La ribonucleoprotein domain family member 4 (LARP4) in Chlorocebus sabaeus [A0A0D9R0Y0]

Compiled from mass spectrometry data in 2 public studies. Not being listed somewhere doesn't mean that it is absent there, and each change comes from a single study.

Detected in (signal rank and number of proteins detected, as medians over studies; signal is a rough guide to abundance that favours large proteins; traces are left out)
- COS-7 cells	rank 1100 of 7900 (1 study)
- Vero E6 cells	rank 2500 of 6100 (1 study)
- Vero E6 cells (Chlorocebus sabaeus with Severe acute respiratory syndrome coronavirus 2)	rank 2600 of 6100 (1 study)